Proteome of untreated human NCI-H292 lung mucoepidermoid carcinoma cells (1 to 458 of 5958)

NCI-H292 is a human cell line derived from a mucoepidermoid carcinoma of the lung. These are the untreated control cells from a study of folate receptor-targeting chimeras, which link a targeting antibody to folate so that cell-surface proteins such as PD-L1 are carried to lysosomes and degraded. The cells were grown in RPMI 1640 with fetal bovine serum and lysed in a Triton X-100 buffer, and the cleared supernatant was analysed.

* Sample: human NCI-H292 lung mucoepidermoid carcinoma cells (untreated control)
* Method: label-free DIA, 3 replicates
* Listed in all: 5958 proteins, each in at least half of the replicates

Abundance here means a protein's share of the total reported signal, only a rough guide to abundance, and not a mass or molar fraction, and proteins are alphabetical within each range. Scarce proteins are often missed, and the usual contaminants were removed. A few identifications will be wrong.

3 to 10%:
* H2BC12/H2BC12L/H2BC5/…

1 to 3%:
* ACTB/ACTG1
* EEF1A1/EEF1A1P5
* GAPDH
* POTEKP
* TUBA4A/TUBA1C/TUBA8

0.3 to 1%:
* ACTBL2
* ALDOA
* ANXA2
* ATP5F1A
* CFL1
* ENO1
* HNRNPA2B1
* HNRNPCL2/HNRNPC
* HNRNPD
* HNRNPK
* HSP90AA1
* HSPA8
* HSPD1
* KRT18
* KRT7
* KRT8
* LDHA
* LDHB
* NPM1
* PFN1
* PKM
* POTEF
* PPIA
* RPS27A
* SLC3A2
* SLC7A5
* TGM2
* TPI1
* TUBA1C
* TUBB
* TUBB4A/TUBB/TUBB4B/…
* YWHAZ

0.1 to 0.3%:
* ACTN4
* AHNAK
* ANXA1
* ANXA2P2/ANXA2
* ANXA5
* ARF1
* ARHGDIA
* ARHGEF12
* ATP5F1B
* CALR
* CAP1
* CKAP2
* CLTC
* CSRP1
* DDX39A/DDX39B
* EEF1D
* EEF1G
* EEF2
* FASN
* FLNA
* FLNB
* FSCN1
* GPI
* GSTP1
* H2AC20/H2AC18
* H2AC21
* H2BC20P/H2BC19P
* H4C1
* HMGB1
* HNRNPA1/HNRNPA1L2
* HNRNPA3
* HNRNPC
* HNRNPU
* HSP90AB1
* HSP90B1
* HSPA1A/HSPA1B
* HSPA1L
* HSPA5
* HSPA6
* HSPA9
* KRT19
* LCP1/PLS3
* LMNA
* MDH1
* MDH2
* MYH9
* NCL
* PCBP1
* PCBP2
* PCBP3/PCBP1/PCBP2
* PDIA3
* PGAM1
* PGK1
* PLS3
* PPIB
* PRDX1
* PRDX2
* PRDX5
* PTBP1
* PTMA
* RACK1
* RAN
* RBMX/RBMXL1
* RHOC/RHOA
* RPL12
* RPL13
* RPL13A
* RPL27A
* RPL30
* RPL4
* RPLP0/RPLP0P6
* RPS15
* RPS18
* RPS25
* RPS27AP5
* RPS28
* RPS3
* RPS5
* RPS6
* RPS7
* SEPTIN9
* SET
* SFPQ
* SLC25A3
* SLC25A5/SLC25A4/SLC25A6
* SRC
* SRSF3
* SRSF7
* STIP1
* SUB1
* TALDO1
* TKT
* TUBAL3/TUBA4A/TUBA1C/…
* TUFM
* TXN
* UBA1
* VDAC2
* YBX1
* YWHAB
* YWHAE
* YWHAQ

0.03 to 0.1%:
* ACAA2
* ACAT1
* ACTN1
* ACTR2
* ACTR3
* ADH5
* ADPRS
* AHCY
* AIMP1
* ALDH1A3
* ALDH7A1
* ALYREF
* ANP32A
* ANP32B
* ANXA3
* ANXA8/ANXA8L1
* API5
* ARHGDIB
* ARPC3
* ARPC4
* ASCC3
* ATIC
* ATP1A1
* ATP2A1/ATP2A2
* ATP2A2
* ATP5MF
* ATP5MG
* ATP5PO
* BLVRA
* BSG
* BUB3
* C1QBP
* CACYBP
* CANX
* CAPN1
* CAPRIN1
* CAV1
* CBR1
* CBR3
* CBX3
* CCT2
* CCT3
* CCT4
* CCT5
* CCT7
* CCT8
* CDC37
* CHMP4B
* CLIC1
* CNBP
* CNDP2
* COPA
* COPB1
* COTL1
* COX4I1
* CS
* CSE1L
* CSTB
* CSTF1
* CTNNA1
* CTNND1
* CTSD
* CYCS
* DDX39B
* DDX3X
* DDX5
* DHX15
* DHX9
* DLD
* DNHD1
* DSTN
* ECHS1
* EEF1B2
* EIF2S1
* EIF2S3
* EIF3A
* EIF4A1
* EIF4H
* EIF5A
* EIF6
* ELAVL1
* EPRS1
* EPS8L2
* EWSR1
* EZR
* FEN1
* FH
* FKBP2
* FLNC
* FUS
* G3BP1
* G6PD
* GANAB
* GART
* GDI2
* GLRX3
* GNB2
* GOT2
* GPRC5A
* GSE1
* GSS
* GSTO1
* GTF2I
* H2AZ1/H2AZ2
* H3-3A/H3-7/H3C15
* HADH
* HADHA
* HADHB
* HM13
* HMGB2
* HNRNPA0
* HNRNPDL
* HNRNPF
* HNRNPH1
* HNRNPL
* HNRNPM
* HNRNPUL2
* HSPA4
* HSPA4L
* HSPE1
* IFITM1/IFITM3
* IL18
* ILF3
* IMPDH2
* IQGAP1
* ITGA3
* ITGB1
* JPT2
* JUP
* KHDRBS1
* KPNB1
* KYNU
* LAMP1
* LASP1
* LRPPRC
* LRRC59
* MAGOH/MAGOHB
* MAPRE1
* MARS1
* MAT2A
* MATR3
* MT-CO2
* MT2A/MT1E/MT1X
* MTHFD1
* MYL12B/MYL12A
* MYO1B
* MYOF
* NACA
* NAMPT
* NAP1L1
* NME2
* NONO
* NUCB1
* OAT
* OSBPL11
* OXCT1
* P4HB
* PA2G4
* PABPC1/PABPC3
* PABPC1L
* PAICS
* PARK7
* PCNA
* PDIA4
* PDIA6
* PDXK
* PEBP1
* PFKP
* PGM1
* PHB2
* PLEC
* PLP2
* PPA1
* PPP1CC/PPP1CA/PPP1CB
* PPP2R1A
* PRDX3
* PRDX4
* PRDX6
* PRKCSH
* PRPF19
* PRPS2/PRPS1
* PSMA1
* PSMA2
* PSMA4
* PSMA5
* PSMA6
* PSMA7
* PSMB1
* PSMB2
* PSMB6
* PSMC1
* PSMC3
* PSMD3
* PTGES
* PTGES3
* PUF60
* RAB11A/RAB11B
* RAB1B
* RAB1C/RAB1B
* RAB5C
* RAB6A
* RAB7A
* RAC1
* RAC2/RAC1
* RARS1
* RBBP7
* RBM39
* RHOA
* RNH1
* RNPEP
* RPL10
* RPL11
* RPL15
* RPL17
* RPL18
* RPL19
* RPL21
* RPL22
* RPL23
* RPL23A
* RPL26
* RPL27
* RPL29
* RPL3
* RPL31
* RPL32
* RPL35
* RPL35A
* RPL36
* RPL36A/RPL36AL
* RPL5
* RPL6
* RPL7
* RPL7A
* RPL8
* RPL9
* RPN1
* RPS10
* RPS11
* RPS13
* RPS14
* RPS15A
* RPS16
* RPS17
* RPS19
* RPS2
* RPS20
* RPS21
* RPS23
* RPS24
* RPS26
* RPS27/RPS27L
* RPS29
* RPS3A
* RPS4X
* RPS4Y1/RPS4X
* RPS8
* RPS9
* RPSA
* RTN4
* RUVBL1
* S100A10
* S100A2
* S100A6
* SARNP
* SDHA
* SEPTIN2
* SEPTIN7
* SERBP1
* SERPINB5
* SERPINH1
* SF3B3
* SFN
* SHMT2
* SLC25A4/SLC25A6
* SLC25A6
* SND1
* SNRPB/SNRPN
* SNRPD2
* SNRPD3
* SNRPE
* SNRPGP15/SNRPG
* SRP9
* SRSF1
* SRSF2/SRSF8
* SRSF6
* SSB
* SSRP1
* STAT3
* STOM
* SUMO2
* SUPT16H
* SYNCRIP
* TACSTD2
* TAGLN2
* TARS1
* TBCA
* TCP1
* TFRC
* TLN1
* TMPO
* TPM2
* TPM3
* TPM4
* TPT1
* TRAP1
* TRIM28
* TRIM29
* TUBB2A
* TUBB4B/TUBB2A
* U2AF2
* VCL
* VCP
* VDAC1
* WDR1
* XRCC5
* XRCC6
* YWHAG
* ZYX

Keratins 7, 8 and 18, the intermediate filaments typical of simple glandular epithelia, sit near the top alongside glycolytic enzymes such as GAPDH, PKM, LDHA, TPI1, ALDOA and ENO1. The heavy and light chains of a neutral amino acid transporter, SLC3A2 and SLC7A5, are both highly ranked, as is often seen in proliferating carcinoma cells. The extract is the detergent-soluble fraction after high-speed centrifugation, so insoluble material may be under-represented.